ARSA Arylsulfatase A, Homo sapiens [P15289] (entries 1 to 295 of 590)

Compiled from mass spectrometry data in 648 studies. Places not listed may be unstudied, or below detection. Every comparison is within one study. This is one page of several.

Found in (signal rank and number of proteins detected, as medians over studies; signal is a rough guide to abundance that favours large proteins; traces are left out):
stem cell-derived cardiomyocyte aggregates: no. 89 of 4000 (1 study)
retinal pigment epithelium: no. 270 of 7100 (1 study)
choroid plexus organoids: no. 340 of 6300 (1 study)
urine: no. 150 of 900 (13 studies, middle half 140 to 220)
bone marrow mesenchymal stromal cells: no. 450 of 4800 (2 studies, 250 to 650)
adipose tissue mast cells: no. 420 of 3000 (1 study)
iPSC-derived astrocytes: no. 650 of 6800 (4 studies, 520 to 1100)
semen: no. 290 of 1300 (2 studies, 230 to 350)
seminal plasma: no. 230 of 780 (1 study)
synovial fibroblasts: no. 540 of 4100 (2 studies, 480 to 610)
blood outgrowth endothelial cells: no. 780 of 8300 (1 study)
intestine: no. 440 of 2600 (1 study)
jejunal enterocytes: no. 680 of 6200 (1 study)
cardiac endothelial cells: no. 800 of 8400 (1 study)
lentoid bodies: no. 890 of 8700 (1 study)
skin mast cells: no. 530 of 2900 (1 study)
prostate cancer organoids: no. 830 of 7100 (1 study)
jejunal enteroids: no. 820 of 6700 (1 study)
iPSC-derived retinal pigment epithelium: no. 880 of 7600 (1 study)
feces: no. 260 of 610 (1 study)
iPSC-derived endothelial cells: no. 860 of 6700 (1 study)
induced hepatocytes: no. 810 of 5900 (1 study)
patient-derived tumoroids: no. 870 of 6600 (1 study)
lung endothelial cells: no. 1000 of 8500 (1 study)
myotubes: no. 670 of 3700 (2 studies, 310 to 1000)
endothelial colony forming cells: no. 1000 of 8300 (1 study)
kidney endothelial cells: no. 1100 of 8500 (1 study)
aortic endothelial cells: no. 1100 of 8600 (1 study)
cultured adipocytes: no. 910 of 6000 (1 study)
valve interstitial cells: no. 1000 of 7600 (1 study)
NCI-H929 cells: no. 1100 of 8500 (1 study)
skin tumor: no. 1000 of 6500 (1 study)
liver endothelial cells: no. 1200 of 8400 (1 study)
jejunal mucosa: no. 1100 of 6400 (1 study)
myospheres: no. 690 of 2500 (1 study)
iPSC-derived microglia: no. 990 of 4800 (4 studies, 500 to 3200)
brown adipocytes: no. 800 of 3100 (1 study)
astrocytes (Homo sapiens with Human immunodeficiency virus 1 with Severe acute respiratory syndrome coronavirus 2): no. 1100 of 5600 (1 study)
iPSC-derived macrophages: no. 1000 of 4500 (4 studies, 240 to 1800)
breast milk: no. 320 of 460 (1 study)
astrocytes (Homo sapiens with Severe acute respiratory syndrome coronavirus 2): no. 1100 of 5600 (1 study)
dermal fibroblasts: no. 1100 of 5700 (9 studies, middle half 850 to 1900)
astrocytes: no. 1100 of 5600 (1 study)
QH cells: no. 920 of 3500 (1 study)
TT cells: no. 1400 of 8100 (1 study)
vitreous humor: no. 380 of 560 (1 study)
stem cell-derived islets: no. 1100 of 4700 (1 study)
aqueous humor: no. 540 of 1100 (3 studies, 420 to 730)
articular chondrocytes: no. 1400 of 7200 (1 study)
epidermis of skin equivalent: no. 1000 of 3700 (1 study)
pancreatic islets: no. 1200 of 4700 (3 studies, 1100 to 2400)
exocrine pancreas: no. 1400 of 6700 (1 study)
sperm: no. 890 of 2600 (7 studies, 240 to 2400)
coronary artery smooth muscle cells: no. 1100 of 3600 (2 studies, 1000 to 1100)
sweat: no. 550 of 920 (2 studies, 520 to 580)
podocytes: no. 910 of 2400 (1 study)
CD8+ T cell clones: no. 1000 of 2800 (1 study)
skeletal muscle myotubes: no. 1100 of 3400 (2 studies)
saliva: no. 540 of 820 (2 studies, 470 to 610)
cancer-associated fibroblasts: no. 1600 of 6700 (2 studies, 1500 to 1700)
differentiated neurons: no. 1100 of 3200 (1 study)
prostate: no. 1300 of 4700 (2 studies)
cardiac fibroblasts: no. 1100 of 3200 (2 studies, 1000 to 1200)
ARPE-19 cells: no. 1600 of 6600 (2 studies, 1200 to 2000)
bronchial epithelial cells (Homo sapiens with Severe acute respiratory syndrome-related coronavirus): no. 1400 of 5400 (1 study)
pancreatic β-like cell spheroids: no. 960 of 2400 (1 study)
iPSC-derived midbrain dopaminergic neurons: no. 1600 of 6800 (2 studies, 1400 to 1900)
pancreatic duct-like organoids: no. 1400 of 5200 (2 studies, 1000 to 1900)
glioblastoma: no. 1800 of 8300 (2 studies, 1300 to 2400)
adrenal gland: no. 1700 of 6900 (2 studies, 1300 to 2100)
cerebrospinal fluid: no. 690 of 1200 (6 studies, 570 to 850)
internal thoracic artery endothelial cells: no. 1100 of 3000 (1 study)
bronchial epithelial cells: no. 1500 of 5500 (1 study)
coronary artery endothelial cells: no. 1300 of 3900 (4 studies, 610 to 1900)
primary hepatocytes: no. 1500 of 5400 (2 studies, 1200 to 1800)
brain endothelial cells: no. 2000 of 8500 (1 study)
HCA2 fibroblasts: no. 940 of 2000 (1 study)
HepaRG cells: no. 970 of 2000 (2 studies, 970 to 980)
bronchial epithelial cells (Homo sapiens with Severe acute respiratory syndrome coronavirus 2): no. 1600 of 5400 (1 study)
tear fluid: no. 1100 of 2700 (4 studies, 730 to 2100)
cerebral organoids: no. 1700 of 6100 (7 studies, 340 to 2800)
iPSC-derived neurons: no. 1900 of 7500 (4 studies, 850 to 4100)
skin organoid epidermis: no. 1900 of 7100 (1 study)
bronchoalveolar lavage fluid: no. 970 of 1900 (2 studies, 670 to 1300)
organotypic epidermis: no. 1800 of 6700 (1 study)
iPSC-derived dopaminergic neurons: no. 2100 of 8800 (1 study)
bone marrow stromal cells: no. 890 of 1600 (1 study)
cardiac microtissue: no. 1300 of 3300 (1 study)
diffuse intrinsic pontine glioma cells: no. 1300 of 3300 (1 study)
UPMM2 cells: no. 1200 of 3000 (1 study)
kidney tubulointerstitium: no. 1900 of 6800 (1 study)
nasal epithelium ALI culture: no. 1500 of 4300 (1 study)
proximal tubular epithelial cells: no. 1800 of 6400 (1 study)
nasal epithelium ALI culture (Homo sapiens with Severe acute respiratory syndrome coronavirus 2): no. 1600 of 4300 (1 study)
temporal artery: no. 1600 of 4200 (1 study)
skin-derived mast cells: no. 1500 of 4100 (1 study)
cardiac organoids: no. 1700 of 5200 (2 studies, 1500 to 2000)
pancreas: no. 1600 of 4500 (5 studies, 1400 to 2900)
occipital artery: no. 1600 of 4200 (1 study)
differentiated neural progenitor cells: no. 1900 of 5900 (1 study)
ReN-derived astrocytes: no. 1200 of 2300 (1 study)
myoblasts (Homo sapiens with Zika virus): no. 1400 of 3300 (1 study)
myoblasts: no. 1400 of 3400 (1 study)
breast tumor: no. 1600 of 4000 (4 studies, 1300 to 2100)
HBLAK cells: no. 1200 of 2400 (1 study)
brain: no. 2000 of 6300 (1 study)
hepatocyte spheroids: no. 1500 of 3400 (2 studies, 1200 to 1700)
Tig120 fibroblasts: no. 1500 of 3500 (1 study)
monocyte-derived macrophages: no. 1900 of 5700 (7 studies, 690 to 3400)
kidney tubular epithelial cells: no. 2400 of 9200 (1 study)
left ventricle myocardium: no. 1300 of 2800 (1 study)
AML blasts: no. 1900 of 5800 (2 studies, 1400 to 2400)
hepatic stellate cells: no. 2000 of 6400 (1 study)
iPSC-derived cardiomyocytes: no. 2000 of 6200 (5 studies, 1600 to 2500)
neutrophils: no. 1400 of 2900 (5 studies, 1100 to 1900)
cartilage chondrocytes: no. 1400 of 3100 (1 study)
brainstem organoids: no. 1400 of 3000 (1 study)
intestinal epithelial cell monolayers: no. 1900 of 5500 (1 study)
thyroid: no. 1200 of 1900 (1 study)
hepatocytes: no. 1800 of 4500 (5 studies, 1200 to 2600)
skin fibroblasts: no. 1700 of 4300 (8 studies, middle half 1500 to 2100)
DKFZ-BT66 cells: no. 2000 of 5700 (1 study)
pericytes: no. 2200 of 6500 (1 study)
HK-2 cells: no. 1800 of 4600 (2 studies, 1600 to 2000)
blood neutrophils: no. 1700 of 3800 (9 studies, middle half 1400 to 2100)
placenta: no. 1400 of 2500 (1 study)
UPMM3 cells: no. 1500 of 3200 (1 study)
mesangial cells: no. 2200 of 6800 (1 study)
keratinocytes: no. 1700 of 4000 (3 studies, 1500 to 2300)
skin: no. 1200 of 2000 (4 studies, 360 to 2300)
dental pulp stem cells: no. 1800 of 4400 (1 study)
granulosa cells: no. 1700 of 4000 (4 studies, 1500 to 2100)
stratum corneum: no. 1600 of 3500 (1 study)
HFF-1 cells: no. 2000 of 5400 (3 studies, 1700 to 3900)
Hs 578T cells: no. 2100 of 5800 (1 study)
LP-1 cells: no. 2500 of 8100 (1 study)
SK-OV-3 cells: no. 1700 of 3900 (3 studies, 1200 to 2500)
pericytes (Homo sapiens with Human immunodeficiency virus 1 with Severe acute respiratory syndrome coronavirus 2): no. 2200 of 6500 (1 study)
kidney: no. 1600 of 3500 (4 studies, 790 to 2900)
SK-MEL-28 cells: no. 2300 of 7000 (2 studies, 1700 to 3000)
leukemic stem/progenitor cells: no. 2500 of 7800 (1 study)
Calu-3 cells: no. 2500 of 7400 (2 studies, 2200 to 2800)
peripheral blood leukocytes: no. 1800 of 4100 (1 study)
OMM2.5 cells: no. 1700 of 3400 (1 study)
vertebra: no. 2200 of 5700 (1 study)
placenta barrier model: no. 2400 of 7000 (1 study)
pericytes (Homo sapiens with Severe acute respiratory syndrome coronavirus 2): no. 2300 of 6500 (1 study)
LGG275 astrocytoma cells: no. 2100 of 5300 (1 study)
cerebral cortex: no. 2200 of 5500 (3 studies, 1500 to 3400)
N/TERT-1 keratinocytes: no. 2500 of 6900 (1 study)
sputum: no. 1300 of 2000 (1 study)
cytotrophoblast progenitor cells: no. 1600 of 2900 (1 study)
IMR-90 cells: no. 2600 of 7500 (1 study)
low-grade serous ovarian carcinoma cell lines: no. 2200 of 5500 (1 study)
aortic valve: no. 1900 of 3800 (1 study)
rectal cancer: no. 1900 of 4000 (1 study)
bone marrow mesenchymal progenitor cells: no. 1800 of 3500 (1 study)
lung: no. 2300 of 5800 (5 studies, 1900 to 3100)
JJN-3 cells: no. 2800 of 8400 (1 study)
HFF-1 cells (Homo sapiens with Human betaherpesvirus 5): no. 2200 of 5100 (1 study)
thyroid gland: no. 2000 of 4100 (2 studies, 1700 to 2300)
THP-1 cells: no. 2000 of 4400 (6 studies, 1200 to 4100)
bone marrow plasma cells: no. 2200 of 4900 (2 studies, 1000 to 3300)
cortical organoids: no. 2100 of 4900 (3 studies, 1600 to 2200)
dermal lymphatic endothelial cells: no. 2100 of 4600 (1 study)
U2OS cells: no. 2500 of 6500 (6 studies, 1800 to 6000)
NCI-H660 cells: no. 3000 of 9500 (1 study)
liver: no. 2100 of 4800 (15 studies, middle half 1600 to 2400)
pancreatic neuroendocrine neoplasm: no. 2600 of 7000 (1 study)
colon mucosa: no. 1900 of 3700 (4 studies, 1500 to 2400)
NCH82 cells: no. 1600 of 2600 (1 study)
adipocytes: no. 1900 of 3700 (2 studies, 1100 to 2700)
SW1710 cells: no. 1600 of 2500 (1 study)
SKOV3-IP1 cells: no. 2500 of 6300 (1 study)
circulating osteoprogenitor cells: no. 1700 of 2900 (1 study)
pancreatic tumor: no. 2900 of 8200 (2 studies, 2600 to 3200)
cerebellum: no. 1800 of 3300 (2 studies, 1700 to 2000)
colon: no. 2100 of 4600 (4 studies, 1400 to 3900)
subcutaneous adipose tissue: no. 2200 of 4800 (2 studies, 1000 to 3400)
exocrine pancreas parenchyma: no. 2400 of 5900 (1 study)
substantia nigra: no. 2300 of 5000 (2 studies, 1900 to 2700)
T cells: no. 2100 of 4200 (2 studies, 1200 to 3000)
melanoma cells: no. 2500 of 6100 (2 studies, 1800 to 3200)
GAMG cells: no. 2600 of 6600 (1 study)
lung tumor: no. 2400 of 5700 (4 studies, 2100 to 3200)
H441 cells: no. 2800 of 7700 (2 studies, 2200 to 3500)
CD3+ T cells: no. 1800 of 3100 (1 study)
honeycomb cyst airway: no. 1900 of 3500 (1 study)
prostate cancer cells: no. 3200 of 9600 (1 study)
UPMD2 cells: no. 1900 of 3200 (1 study)
C3A cells: no. 2000 of 3400 (1 study)
prefrontal cortex: no. 2400 of 5100 (2 studies, 850 to 3900)
mesenchymal stem cells: no. 2400 of 5100 (4 studies, 920 to 4100)
22Rv1 cells: no. 2500 of 5600 (6 studies, 1100 to 3700)
monocytes: no. 2100 of 3900 (1 study)
skull: no. 2200 of 4200 (2 studies)
midbrain organoids: no. 2200 of 4400 (2 studies, 1600 to 2800)
thoracic aorta: no. 2800 of 6800 (1 study)
brainstem: no. 2100 of 4000 (1 study)
microglia: no. 2900 of 7200 (1 study)
melanoma tumor: no. 1800 of 2700 (1 study)
colorectal tumor: no. 2900 of 7000 (2 studies, 2000 to 3700)
mitral valve: no. 1900 of 3000 (1 study)
colorectal adenoma: no. 2700 of 6300 (2 studies, 2200 to 3200)
interventricular septum: no. 2500 of 5400 (1 study)
colon goblet cells: no. 2800 of 6800 (1 study)
perirhinal cortex: no. 2400 of 4900 (1 study)
THP-1 cells (Homo sapiens with Mycobacterium marinum): no. 1900 of 3100 (1 study)
liver spheroids: no. 2700 of 5900 (1 study)
intestinal organoid monolayers (Homo sapiens with microbial community): no. 2800 of 6300 (1 study)
LNCaP cells: no. 2800 of 6600 (3 studies, 2700 to 4300)
THP-1 macrophages: no. 2600 of 5500 (5 studies, 420 to 3900)
NCI-H2030 cells: no. 2800 of 6200 (1 study)
medulloblastoma: no. 3100 of 7700 (2 studies, 3000 to 3100)
medulloblastoma tumor: no. 3200 of 8300 (1 study)
olfactory neuroepithelial cells: no. 1900 of 2900 (1 study)
platelets: no. 2100 of 3500 (4 studies, 1700 to 2300)
HUVEC: no. 3100 of 7500 (4 studies, 1500 to 4500)
low-density neutrophils: no. 2000 of 3100 (1 study)
hepatocyte-like cells: no. 2100 of 3300 (1 study)
paraganglioma: no. 2100 of 3500 (1 study)
breast: no. 2900 of 6600 (2 studies, 1800 to 4100)
peripheral blood leukemia cells: no. 2700 of 5600 (3 studies, 1900 to 2900)
fibroblasts: no. 3000 of 6800 (5 studies, 2200 to 5100)
craniopharyngioma: no. 2700 of 5300 (1 study)
enteroids: no. 2900 of 6300 (1 study)
HepAD38 cells: no. 2400 of 4400 (1 study)
left ventricle: no. 2900 of 6200 (3 studies, 2000 to 3600)
fibroblasts (Homo sapiens with Human betaherpesvirus 5): no. 3100 of 6900 (1 study)
DKFZ-BT40 cells: no. 2800 of 5600 (1 study)
CD4+CCR6+ T cells: no. 2600 of 5000 (1 study)
bone marrow mesenchymal stem cells: no. 2400 of 4000 (3 studies, 1100 to 4100)
prostate tumor orthograft (Homo sapiens with Mus musculus): no. 2000 of 3000 (1 study)
HFF cells infected with parasites (Toxoplasma gondii with Homo sapiens): no. 2400 of 4000 (1 study)
OVCAR-8 cells: no. 2900 of 6000 (1 study)
Calu-3 cells (Homo sapiens with Severe acute respiratory syndrome coronavirus 2): no. 3200 of 7400 (3 studies, 2200 to 4800)
endometrium: no. 2400 of 4000 (1 study)
pancreatic stroma: no. 2800 of 5300 (1 study)
iPSC-derived cortical neurons: no. 2600 of 4600 (1 study)
MM.1S cells: no. 3000 of 6400 (6 studies, 1100 to 4700)
carotid atherosclerotic plaque: no. 2500 of 4400 (1 study)
meibomian gland carcinoma cells: no. 2400 of 3800 (1 study)
head and neck squamous cell carcinoma tumor: no. 3700 of 9200 (1 study)
SK-N-SH cells (Homo sapiens with Severe acute respiratory syndrome coronavirus 2): no. 2600 of 4600 (1 study)
pancreatic cancer cell lines: no. 2300 of 3500 (1 study)
CD4+ CAR-T cells: no. 2800 of 5100 (1 study)
blood platelets: no. 2500 of 4100 (1 study)
HepG2 cells: no. 3300 of 7000 (16 studies, middle half 2600 to 3600)
germinal vesicle oocytes: no. 3100 of 6000 (1 study)
iPSC-derived myoblasts: no. 3000 of 5700 (1 study)
pelvis: no. 3000 of 5400 (1 study)
ovarian tumor: no. 3500 of 7300 (3 studies, 3100 to 4100)
pancreatic cancer cells: no. 3400 of 7000 (2 studies, 3000 to 3900)
TEX cells: no. 3300 of 6800 (1 study)
premotor cortex: no. 2500 of 3700 (1 study)
HMC3 cells: no. 3700 of 8100 (2 studies, 3300 to 4100)
lung microvascular endothelial cells: no. 2800 of 4600 (1 study)
Huh7 cells: no. 3700 of 8200 (5 studies, 2400 to 5400)
esophagus: no. 2800 of 4700 (2 studies, 2400 to 3300)
embryoid bodies: no. 3900 of 8900 (1 study)
MV4-11 cells: no. 3800 of 8400 (2 studies, 2200 to 5300)
bone marrow stromal stem cells: no. 2500 of 3700 (1 study)
CD8+ CAR-T cells: no. 3300 of 6400 (1 study)
CA1 region of hippocampus: no. 3100 of 5300 (1 study)
urinary bladder: no. 2800 of 4600 (1 study)
white matter: no. 3000 of 5200 (2 studies, 1800 to 4300)
VL-17A cells: no. 3300 of 6100 (1 study)
synovial membrane: no. 3500 of 7000 (1 study)
naive T cells: no. 3100 of 5400 (1 study)
umbilical vein endothelial cells: no. 3200 of 5900 (3 studies, 1700 to 3700)
liver metastasis: no. 3500 of 7000 (1 study)
BE(2)-C cells: no. 3600 of 7400 (1 study)
iPSC-derived neural cells: no. 3800 of 8300 (1 study)
liver sinusoidal endothelial cells: no. 3500 of 6800 (1 study)
cholangiocytes: no. 3700 of 7500 (1 study)
entorhinal cortex: no. 3000 of 4800 (1 study)
hippocampus: no. 3000 of 5000 (2 studies, 2700 to 3300)
induced neurons: no. 3600 of 7000 (4 studies, 2100 to 6400)
peripheral blood AML blasts: no. 3200 of 5500 (1 study)
cervical squamous cell carcinoma cells: no. 3400 of 6300 (1 study)
iPSC-derived astrocytes (Homo sapiens with JC polyomavirus): no. 3800 of 7600 (1 study)
myocardium: no. 3400 of 6000 (1 study)
peripheral blood mononuclear cells: no. 3400 of 6100 (4 studies, 2500 to 3800)
hESC-derived organoids: no. 3700 of 7200 (1 study)
AsPC-1 cells: no. 3600 of 6700 (1 study)
osteoblasts: no. 3800 of 7100 (1 study)
neural stem cells: no. 4100 of 8400 (2 studies, 3700 to 4500)
mobilized peripheral blood CD34+ cells: no. 4100 of 8300 (1 study)
acute myeloid leukemia cells: no. 2900 of 4300 (1 study)
THP-1 macrophages (Homo sapiens with Vaccinia virus): no. 3800 of 7200 (1 study)
induced pluripotent stem cells: no. 4000 of 7800 (5 studies, 2800 to 5300)
KMS-34 cells: no. 3100 of 4700 (1 study)
SK-MEL-239 cells: no. 3100 of 4700 (1 study)
LS180 cells: no. 4800 of 11000 (1 study)
SH-SY5Y cells: no. 4000 of 7500 (7 studies, 2100 to 5100)